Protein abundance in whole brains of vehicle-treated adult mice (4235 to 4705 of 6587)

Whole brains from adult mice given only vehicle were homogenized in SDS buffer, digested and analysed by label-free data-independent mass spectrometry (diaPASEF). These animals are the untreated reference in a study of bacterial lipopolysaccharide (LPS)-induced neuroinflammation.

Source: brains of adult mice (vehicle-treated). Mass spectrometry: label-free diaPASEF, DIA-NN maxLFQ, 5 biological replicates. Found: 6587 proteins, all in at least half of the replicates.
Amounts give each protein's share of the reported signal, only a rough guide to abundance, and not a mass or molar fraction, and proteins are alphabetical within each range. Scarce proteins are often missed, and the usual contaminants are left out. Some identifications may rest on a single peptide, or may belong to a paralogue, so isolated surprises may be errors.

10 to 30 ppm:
symbol	name
Aass	Alpha-aminoadipic semialdehyde synthase, mitochondrial
Abcg2	Broad substrate specificity ATP-binding cassette transporter ABCG2
Abhd17c	Alpha/beta hydrolase domain-containing protein 17C
Abhd4	(Lyso)-N-acylphosphatidylethanolamine lipase
Ablim1	Actin-binding LIM protein 1
Acad10	Acyl-CoA dehydrogenase family member 10
Acap3	Arf-GAP with coiled-coil, ANK repeat and PH domain-containing protein
Acox3	Peroxisomal acyl-coenzyme A oxidase 3
Adam9	Disintegrin and metalloproteinase domain-containing protein 9
Adcy2	Adenylate cyclase type 2
Adnp	Activity-dependent neuroprotector homeobox protein
Adpgk	ADP-dependent glucokinase
Agk	Acylglycerol kinase, mitochondrial
Ago1	Protein argonaute-1
Ago3/Ago1	Protein argonaute-3
Agpat1	1-acyl-sn-glycerol-3-phosphate acyltransferase alpha
Agtpbp1	Cytosolic carboxypeptidase 1
Akap6	A-kinase anchor protein 6
Akap8l	A-kinase anchor protein 8-like
Akap9	A-kinase anchor protein 9
Aldh1a2	Retinal dehydrogenase 2
Alg5	Dolichyl-phosphate beta-glucosyltransferase
Als2	Alsin
Amh	Muellerian-inhibiting factor
Amt	Aminomethyltransferase, mitochondrial
Ankrd17	Ankyrin repeat domain-containing protein 17
Anxa1	Annexin A1
Anxa4	Annexin A4
Ap4s1	AP-4 complex subunit sigma-1
Apoh	Beta-2-glycoprotein 1
Arg1	Arginase-1
Arhgap12	Rho GTPase-activating protein 12
Arhgdib	Rho GDP-dissociation inhibitor 2
Arhgef10l	Rho guanine nucleotide exchange factor 10-like protein
Arih1	E3 ubiquitin-protein ligase ARIH1
Arl2bp	ADP-ribosylation factor-like protein 2-binding protein
Armh3	Armadillo-like helical domain-containing protein 3
Arpp21	cAMP-regulated phosphoprotein 21
Arvcf	Splicing regulator ARVCF
Arxes1/Arxes2	Adipocyte-related X-chromosome expressed sequence 1
Ash2l	Set1/Ash2 histone methyltransferase complex subunit ASH2
Atg12	Ubiquitin-like protein ATG12
Atg13	Autophagy-related protein 13
Atp13a1	Endoplasmic reticulum transmembrane helix translocase
Atp8a2	Phospholipid-transporting ATPase IB
Atxn1	Ataxin-1
B3glct	Beta-1,3-glucosyltransferase
Bag4	BAG family molecular chaperone regulator 4
Bcas2	Pre-mRNA-splicing factor SPF27
Bckdk	Branched-chain alpha-ketoacid dehydrogenase kinase
Bsdc1	BSD domain-containing protein 1
C1qtnf4	Complement C1q tumor necrosis factor-related protein 4
Capn7	Calpain-7
Cbx1	Chromobox protein homolog 1
Cbx5	Chromobox protein homolog 5
Cc2d1b	Coiled-coil and C2 domain-containing protein 1B
Ccdc85a	Coiled-coil domain-containing protein 85A
Ccdc85c	Coiled-coil domain-containing protein 85C
Ccdc91	Coiled-coil domain-containing protein 91
Ccdc92	Coiled-coil domain-containing protein 92
Ccdc97	Coiled-coil domain-containing protein 97
Cdc42ep4	Cdc42 effector protein 4
Cdk11b	Cyclin-dependent kinase 11B
Celf5	CUGBP, Elav-like family member 5
Cetn2	Centrin-2
Chrm3	Muscarinic acetylcholine receptor M3
Clec2l	C-type lectin domain family 2 member L
Clic6	Chloride intracellular channel protein 6
Clmn	Calmin
Coch	Cochlin
Cog5	Conserved oligomeric Golgi complex subunit 5
Commd1	COMM domain-containing protein 1
Commd7	COMM domain-containing protein 7
Commd8	COMM domain-containing protein 8
Coro2a	Coronin-2A
Cox7a2	Cytochrome c oxidase subunit 7A2, mitochondrial
Cpd	Carboxypeptidase D
Cpne3	Copine-3
Cpne7	Copine-7
Cpne9/Cpne5	Copine-9
Cpsf1	Cleavage and polyadenylation specificity factor subunit 1
Cr1l	Complement component receptor 1-like protein
Cracd	Capping protein-inhibiting regulator of actin dynamics
Creld1	Protein disulfide isomerase Creld1
Creld2	Protein disulfide isomerase Creld2
Crnkl1	Crooked neck-like protein 1
Ctbs	Di-N-acetylchitobiase
Ctsz	Cathepsin Z
Ctu2	Cytoplasmic tRNA 2-thiolation protein 2
Custos	Protein CUSTOS
Cxadr	Coxsackievirus and adenovirus receptor homolog
Cyb5r4	Cytochrome b5 reductase 4
Cyth1	Cytohesin-1
Dab1	Disabled homolog 1
Dapk3	Death-associated protein kinase 3
Ddx21	Nucleolar RNA helicase 2
Ddx50	ATP-dependent RNA helicase DDX50
Dennd4b	DENN domain-containing protein 4B
Dhodh	Dihydroorotate dehydrogenase (quinone), mitochondrial
Dhrs7	Dehydrogenase/reductase SDR family member 7
Dhx38	Pre-mRNA-splicing factor ATP-dependent RNA helicase PRP16
Dock1	Dedicator of cytokinesis protein 1
Dop1a	Protein DOP1A
Drd1	D(1A) dopamine receptor
Dsp	Desmoplakin
Dtnb	Dystrobrevin beta
Dtx3	Probable E3 ubiquitin-protein ligase DTX3
Dusp15	Dual specificity protein phosphatase 15
Dym	Dymeclin
Dync2h1	Cytoplasmic dynein 2 heavy chain 1
Echdc2	Enoyl-CoA hydratase domain-containing protein 2, mitochondrial
Eif2a	Eukaryotic translation initiation factor 2A
Eif2b2	Translation initiation factor eIF2B subunit beta
Eif2b5	Translation initiation factor eIF2B subunit epsilon
Emc3	ER membrane protein complex subunit 3
Emp2	Epithelial membrane protein 2
Endou	Uridylate-specific endoribonuclease
Entpd5	Ectonucleoside triphosphate diphosphohydrolase 5
Epg5	Ectopic P granules protein 5 homolog
Ephb2	Ephrin type-B receptor 2
Eps8	Epidermal growth factor receptor kinase substrate 8
Erap1	Endoplasmic reticulum aminopeptidase 1
Ercc1	DNA excision repair protein ERCC-1
Ergic3	Endoplasmic reticulum-Golgi intermediate compartment protein 3
Ermp1	Endoplasmic reticulum metallopeptidase 1
Esp18	Exocrine gland secreted peptide 18
Exosc5	Exosome complex component RRP46
Exosc6	Exosome complex component MTR3
Fam13c	Protein FAM13C
Fam151b	Protein FAM151B
Fam177a1	Protein FAM177A1
Fars2	Phenylalanine--tRNA ligase, mitochondrial
Fat3	Protocadherin Fat 3
Fbl/Fbll1	rRNA 2'-O-methyltransferase fibrillarin
Fbxl20	F-box/LRR-repeat protein 20
Fbxo3	F-box only protein 3
Fbxo42	F-box only protein 42
Fen1	Flap endonuclease 1
Fermt1	Fermitin family homolog 1
Fgf12	Fibroblast growth factor 12
Fmod	Fibromodulin
Fn1	Fibronectin
Frg1	Protein FRG1
Fuca1	Tissue alpha-L-fucosidase
Fxyd6	FXYD domain-containing ion transport regulator 6
Gab1	GRB2-associated-binding protein 1
Gabra4	Gamma-aminobutyric acid receptor subunit alpha-4
Galns	N-acetylgalactosamine-6-sulfatase
Galnt16	Polypeptide N-acetylgalactosaminyltransferase 16
Gar1	H/ACA ribonucleoprotein complex subunit 1
Gba1	Lysosomal acid glucosylceramidase
Gbp7	Guanylate-binding protein 7
Gk	Glycerol kinase
Gm14214	
Gng3	Guanine nucleotide-binding protein G(I)/G(S)/G(O) subunit gamma-3
Gnptg	N-acetylglucosamine-1-phosphotransferase subunit gamma
Golga2	Golgin subfamily A member 2
Gosr1	Golgi SNAP receptor complex member 1
Gpc6	Glypican-6
Gpr37	Prosaposin receptor GPR37
Gpx7	Glutathione peroxidase 7
Grb14	Growth factor receptor-bound protein 14
Gria1	Glutamate receptor 1
Grid1	Glutamate receptor ionotropic, delta-1
Grin1	Glutamate receptor ionotropic, NMDA 1
Grk6	G protein-coupled receptor kinase 6
Grm1	Metabotropic glutamate receptor 1
Gstt3	Glutathione S-transferase theta-3
Hcn1	Potassium/sodium hyperpolarization-activated cyclic nucleotide-gated channel 1
Heca	Hdc homolog, cell cycle regulator
Hecw1	E3 ubiquitin-protein ligase HECW1
Herc3	Hect domain and RLD 3
Hexim1	Protein HEXIM1
Hmgn5	High mobility group nucleosome-binding domain-containing protein 5
Hnrnph2	Heterogeneous nuclear ribonucleoprotein H2
Hrg	Histidine-rich glycoprotein
Htatip2	Protein HTATIP2
Htatsf1	17S U2 SnRNP complex component HTATSF1
Ids	Iduronate 2-sulfatase
Ift70a1	Intraflagellar transport protein 70A1
Ikbkb	Inhibitor of nuclear factor kappa-B kinase subunit beta
Ilkap	Integrin-linked kinase-associated serine/threonine phosphatase 2C
Inpp4b	Type II inositol 3,4-bisphosphate 4-phosphatase
Inpp5b	Type II inositol 1,4,5-trisphosphate 5-phosphatase
Inpp5d	Phosphatidylinositol 3,4,5-trisphosphate 5-phosphatase 1
Iqsec2	IQ motif and SEC7 domain-containing protein 2
Irf2bp1	Interferon regulatory factor 2-binding protein 1
Irs2	Insulin receptor substrate 2
Isg15	Ubiquitin-like protein ISG15
Itch	E3 ubiquitin-protein ligase Itchy
Itgb2	Integrin beta-2
Itih1	Inter-alpha-trypsin inhibitor heavy chain H1
Itpkb	Kinase
Jak1	Tyrosine-protein kinase JAK1
Katnb1	Katanin p80 WD40 repeat-containing subunit B1
Kbtbd2	Kelch repeat and BTB domain-containing protein 2
Kcnab1	Voltage-gated potassium channel subunit beta-1
Kcnd3	A-type voltage-gated potassium channel KCND3
Kcnip3	Calsenilin
Kdsr	3-ketodihydrosphingosine reductase
Kit	Mast/stem cell growth factor receptor Kit
Lamtor5	Ragulator complex protein LAMTOR5
Lancl3	LanC-like protein 3
Larp4	La-related protein 4
Las1l	Ribosomal biogenesis protein LAS1L
Leo1	RNA polymerase-associated protein LEO1
Lgi2	Leucine-rich repeat LGI family member 2
Lias	Lipoyl synthase, mitochondrial
Limch1	LIM and calponin homology domains-containing protein 1
Lonp2	Lon protease homolog 2, peroxisomal
Lrfn1	Leucine-rich repeat and fibronectin type III domain-containing protein 1
Lrrtm1	Leucine-rich repeat transmembrane neuronal protein 1
Ltn1	E3 ubiquitin-protein ligase listerin
Maea	E3 ubiquitin-protein transferase MAEA
Map3k10	Mitogen-activated protein kinase kinase kinase 10
Map3k20	Mitogen-activated protein kinase kinase kinase 20
Map4k5	Mitogen-activated protein kinase kinase kinase kinase 5
Mapkap1	Target of rapamycin complex 2 subunit MAPKAP1
Mapkapk2	MAP kinase-activated protein kinase 2
Mast2/Mast1	Microtubule-associated serine/threonine-protein kinase 2
Mat1a	S-adenosylmethionine synthase isoform type-1
Mb	Myoglobin
Mcf2l	Guanine nucleotide exchange factor DBS
Meak7	MTOR-associated protein MEAK7
Mepce	7SK snRNA methylphosphate capping enzyme
Mettl1	tRNA (guanine-N(7)-)-methyltransferase
Mfge8	Lactadherin
Mia2	Melanoma inhibitory activity protein 2
Micu1	Calcium uptake protein 1, mitochondrial
Mien1	Migration and invasion enhancer 1
Mindy1	Ubiquitin carboxyl-terminal hydrolase MINDY-1
Mmaa	Methylmalonic aciduria type A homolog, mitochondrial
Mmp17	Matrix metalloproteinase-17
Mon1a	Vacuolar fusion protein MON1 homolog A
Mpped1/Mpped2	Metallophosphoesterase domain-containing protein 1
Mrpl11	Large ribosomal subunit protein uL11m
Mrpl20	Large ribosomal subunit protein bL20m
Mrpl21	Large ribosomal subunit protein bL21m
Mrpl23	Large ribosomal subunit protein uL23m
Mrpl50	Large ribosomal subunit protein mL50
Mrpl53	Large ribosomal subunit protein mL53
Mrps25	Small ribosomal subunit protein mS25
Mrps31	Small ribosomal subunit protein mS31
Mrps7	Small ribosomal subunit protein uS7m
Msh2	DNA mismatch repair protein Msh2
Msi1/Msi2	RNA-binding protein Musashi homolog 1
Mt-Cyb	Cytochrome b
Mtatp8	ATP synthase F(0) complex subunit 8
Mtch1	Mitochondrial carrier homolog 1
Mtif2	Translation initiation factor IF-2, mitochondrial
Mup18/Mup6/Mup11	Major urinary protein 18
Mvb12a	Multivesicular body subunit 12A
Mvd	Diphosphomevalonate decarboxylase
Mycbp2	E3 ubiquitin-protein ligase MYCBP2
Naa30	N-alpha-acetyltransferase 30
Nars2	Asparaginyl-tRNA synthetase
Nat8l	N-acetylaspartate synthetase
Ncln	BOS complex subunit NCLN
Ncoa5	Nuclear receptor coactivator 5
Ncor2	Nuclear receptor corepressor 2
Ndufs6	NADH dehydrogenase [ubiquinone] iron-sulfur protein 6, mitochondrial
Neb	Nebulin
Neto2	Neuropilin and tolloid-like protein 2
Nfib	Nuclear factor 1 B-type
Nhp2	H/ACA ribonucleoprotein complex subunit 2
Nle1	Notchless protein homolog 1
Nme7	Nucleoside diphosphate kinase homolog 7
Nolc1	Nucleolar and coiled-body phosphoprotein 1
Nrbf2	Nuclear receptor-binding factor 2
Nrip3	Nuclear receptor-interacting protein 3
Nrp1	Neuropilin-1
Nsun2	RNA cytosine C(5)-methyltransferase NSUN2
Ntng2	Netrin-G2
Nucks1	Nuclear ubiquitous casein and cyclin-dependent kinase substrate 1
Nup155	Nuclear pore complex protein Nup155
Nup214	Nuclear pore complex protein Nup214
Ostc	Oligosaccharyltransferase complex subunit OSTC
P4ha1	Prolyl 4-hydroxylase subunit alpha-1
Pak5	Serine/threonine-protein kinase PAK 5
Parp12	Protein mono-ADP-ribosyltransferase PARP12
Pars2	Probable proline--tRNA ligase, mitochondrial
Paxbp1	PAX3- and PAX7-binding protein 1
Pcdhac2	Protocadherin alpha C2
Pcdhga8	Protocadherin gamma A8
Pcdhgc3	Protocadherin gamma-C3
Pced1b	PC-esterase domain-containing protein 1B
Pcid2	PCI domain-containing protein 2
Pcif1	mRNA (2'-O-methyladenosine-N(6)-)-methyltransferase
Pcyt1a/Pcyt1b	Choline-phosphate cytidylyltransferase A
Pde8a	High affinity cAMP-specific and IBMX-insensitive 3',5'-cyclic phosphodiesterase 8A
Pelp1	Proline-, glutamic acid- and leucine-rich protein 1
Phactr2	Phosphatase and actin regulator
Phactr4	Phosphatase and actin regulator 4
Phospho2	Pyridoxal phosphate phosphatase PHOSPHO2
Pik3cb	Phosphatidylinositol 4,5-bisphosphate 3-kinase catalytic subunit beta isoform
Pin1rt1	Peptidyl-prolyl cis-trans isomerase
Pip4p1	Type 1 phosphatidylinositol 4,5-bisphosphate 4-phosphatase
Pja2	E3 ubiquitin-protein ligase Praja-2
Pla2g7	Platelet-activating factor acetylhydrolase
Pld2	Phospholipase D2
Plekha5	Pleckstrin homology domain containing, family A member 5
Plg	Plasminogen
Plin4	Perilipin-4
Pnpla6	Patatin-like phospholipase domain-containing protein 6
Polr2c	DNA-directed RNA polymerase II subunit RPB3
Polr2d	DNA-directed RNA polymerase II subunit RPB4
Polr2i	DNA-directed RNA polymerase II subunit RPB9
Ppcdc	Phosphopantothenoylcysteine decarboxylase
Ppm1l	Protein phosphatase 1L
Ppp1r14b	Protein phosphatase 1 regulatory subunit 14B
Ppp1r3d	Protein phosphatase 1 regulatory subunit
Ppp2r2b/Ppp2r2c/Ppp2r2d	Serine/threonine-protein phosphatase 2A 55 kDa regulatory subunit B beta isoform
Ppp4c	Serine/threonine-protein phosphatase 4 catalytic subunit
Ppp6r1	Serine/threonine-protein phosphatase 6 regulatory subunit 1
Prelid3a	PRELI domain containing protein 3A
Prkg2	cGMP-dependent protein kinase 2
Prmt9	Protein arginine N-methyltransferase 9
Prorsd1	Prolyl-tRNA synthetase associated domain-containing protein 1
Ptpn12	Tyrosine-protein phosphatase non-receptor type 12
Pwp1	Periodic tryptophan protein 1 homolog
Pym1	Partner of Y14 and mago
Q5EBG8	Uncharacterized protein C1orf50 homolog
Q9CRC3	UPF0235 protein C15orf40 homolog
Qtrt2	Queuine tRNA-ribosyltransferase accessory subunit 2
R3hcc1	R3H and coiled-coil domain-containing protein 1
Rab30	Ras-related protein Rab-30
Ramac	RNA guanine-N7 methyltransferase activating subunit
Ranbp6/Ipo5	Ran-binding protein 6
Rbm17	Splicing factor 45
Rbm3	RNA-binding protein 3
Rbm6	RNA binding motif protein 6
Rcc1	Regulator of chromosome condensation
Rcsd1	CapZ-interacting protein
Rela	Transcription factor p65
Ripor1	Rho family-interacting cell polarization regulator 1
Ripor2	Rho family-interacting cell polarization regulator 2
Rmnd5a	E3 ubiquitin-protein ligase RMND5A
Rnasek	Ribonuclease kappa
Rnf31	E3 ubiquitin-protein ligase RNF31
Rnf40	E3 ubiquitin-protein ligase BRE1B
Rpap1	RNA polymerase II-associated protein 1
Rpp30	Ribonuclease P protein subunit p30
Rprd1a	Regulation of nuclear pre-mRNA domain-containing protein 1A
Rrp1	Ribosomal RNA processing protein 1 homolog A
S100a11	Protein S100-A11
Safb/Safb2	Scaffold attachment factor B1
Sash1	SAM and SH3 domain-containing protein 1
Sbno2	Protein strawberry notch homolog 2
Scaf4	SR-related and CTD-associated factor 4
Scaper	S phase cyclin A-associated protein in the ER
Scarb2	Lysosome membrane protein 2
Scfd2	Sec1 family domain-containing protein 2
Scrg1	Scrapie-responsive protein 1
Scyl3	Protein-associating with the carboxyl-terminal domain of ezrin
Sdcbp	Syntenin-1
Sdf4	45 kDa calcium-binding protein
Sdhaf2	Succinate dehydrogenase assembly factor 2, mitochondrial
Sdhc	Succinate dehydrogenase cytochrome b560 subunit, mitochondrial
Sdsl	Serine dehydratase-like
Sec14l1	SEC14-like protein 1
Sema4d	Semaphorin-4D
Septin12	Septin-9
Serpinb9c	Leukocyte elastase inhibitor
Sf3b5	Splicing factor 3B subunit 5
Sf3b6	Splicing factor 3B subunit 6
Sfxn1	Sideroflexin-1
Shisa7	Protein shisa-7
Shtn1	Shootin-1
Slc22a17	Solute carrier family 22 member 17
Slc24a2/Slc24a1	Sodium/potassium/calcium exchanger 2
Slc35f6	Solute carrier family 35 member F6
Slc44a2	Choline transporter-like protein 2
Slc4a3	Anion exchange protein 3
Slc7a5	Large neutral amino acids transporter small subunit 1
Smad2/Smad3	Mothers against decapentaplegic homolog 2
Smad4	Mothers against decapentaplegic homolog 4
Smarca2	SWI/SNF-related matrix-associated actin-dependent regulator of chromatin subfamily A member 2
Smarca5	SWI/SNF-related matrix-associated actin-dependent regulator of chromatin subfamily A member 5
Smc3	Structural maintenance of chromosomes protein 3
Smug1	Single-strand selective monofunctional uracil DNA glycosylase
Snph	Syntaphilin
Sntb2	Beta-2-syntrophin
Snx10	Sorting nexin-10
Sorcs1	VPS10 domain-containing receptor SorCS1
Spred1	Sprouty-related, EVH1 domain-containing protein 1
Srgap1	SLIT-ROBO Rho GTPase-activating protein 1
Srp9	Signal recognition particle 9 kDa protein
Stambpl1	AMSH-like protease
Stau1	Double-stranded RNA-binding protein Staufen homolog 1
Stk11	Serine/threonine-protein kinase STK11
Stk38	Serine/threonine-protein kinase 38
Stk4	Serine/threonine-protein kinase 4
Stx17	Syntaxin-17
Stx3	Syntaxin-3
Sugp2	SURP and G-patch domain-containing protein 2
Supt6h	Transcription elongation factor SPT6
Surf6	Surfeit locus protein 6
Susd2	Sushi domain-containing protein 2
Synj2bp	Synaptojanin-2-binding protein
Syt13	Synaptotagmin-13
Syt5	Synaptotagmin-5
Syt6	Synaptotagmin-6
Sytl2	Synaptotagmin-like protein 2
Tatdn1	Deoxyribonuclease TATDN1
Tbc1d22a	TBC1 domain family member 22A
Tbc1d4	TBC1 domain family member 4
Tbc1d7	TBC1 domain family member 7
Tbl1x	F-box-like/WD repeat-containing protein TBL1X
Tbl2	Transducin beta-like protein 2
Tcf25	Ribosome quality control complex subunit TCF25
Tdrkh	Tudor and KH domain-containing protein
Tenm1	Teneurin-1
Tex19.2	Testis-expressed protein 19.2
Tfip11	Tuftelin-interacting protein 11
Tgfb1i1	Transforming growth factor beta-1-induced transcript 1 protein
Tia1/Tial1	Cytotoxic granule associated RNA binding protein TIA1
Tial1	Nucleolysin TIAR
Timm8b	Mitochondrial import inner membrane translocase subunit Tim8 B
Tle3/Tle1	Transducin-like enhancer protein 3
Tle5	TLE family member 5
Tmcc2	Transmembrane and coiled-coil domains protein 2
Tmem126a	Transmembrane protein 126A
Tmem63b	Mechanosensitive cation channel TMEM63B
Tnfaip8	Tumor necrosis factor alpha-induced protein 8
Tnip1	TNFAIP3-interacting protein 1
Tom1l1	TOM1-like protein 1
Tomm40l	Mitochondrial import receptor subunit TOM40B
Traf3	TNF receptor-associated factor 3
Trappc12	Trafficking protein particle complex subunit 12
Trmt10c	tRNA methyltransferase 10 homolog C
Trmt11	tRNA (guanine(10)-N(2))-methyltransferase TRMT11
Trmt61a	tRNA (adenine(58)-N(1))-methyltransferase catalytic subunit TRMT61A
Tsc22d2	TSC22 domain family protein 2
Tspyl5	Testis-specific Y-encoded-like protein 5
Tub	Tubby protein
Txlna	Alpha-taxilin
Txndc12	Thioredoxin domain-containing protein 12
Txndc17	Thioredoxin domain-containing protein 17
Tyro3	Tyrosine-protein kinase receptor TYRO3
Uevld	Ubiquitin-conjugating enzyme E2 variant 3
Uggt2	UDP-glucose:glycoprotein glucosyltransferase 1
Ugt8	2-hydroxyacylsphingosine 1-beta-galactosyltransferase
Upf3b	UPF3 regulator of nonsense transcripts homolog B (yeast)
Uqcc2	Ubiquinol-cytochrome c reductase complex assembly factor 2
Usp39	Ubiquitin carboxyl-terminal hydrolase 39
Usp9y	Ubiquitin carboxyl-terminal hydrolase 9Y
Utrn	Utrophin
Vamp7	Vesicle-associated membrane protein 7
Vamp8	Vesicle-associated membrane protein 8
Vars2	Valine--tRNA ligase, mitochondrial
Vezt	Vezatin
Vps37c	Vacuolar protein sorting-associated protein 37C
Vps39	Vam6/Vps39-like protein
Vti1b	Vesicle transport through interaction with t-SNAREs homolog 1B
Wars2	Tryptophan--tRNA ligase, mitochondrial
Washc3	WASH complex subunit 3
Wdr12	Ribosome biogenesis protein WDR12
Wdr41	WD repeat-containing protein 41
Wdr6	tRNA (34-2'-O)-methyltransferase regulator WDR6
Wsb2	WD repeat and SOCS box-containing protein 2
Xkr4	XK-related protein 4
Ylpm1	YLP motif-containing protein 1
Zbtb8os	Protein archease
Zc3hc1	Zinc finger C3HC-type protein 1
Zmpste24	CAAX prenyl protease 1 homolog
Znf512	Zinc finger protein 512
Znf638	Zinc finger protein 638
Znf740	Zinc finger protein 740
Znfx1	NFX1-type zinc finger-containing protein 1
Zng1	Zinc-regulated GTPase metalloprotein activator 1
Zranb2	Zinc finger Ran-binding domain-containing protein 2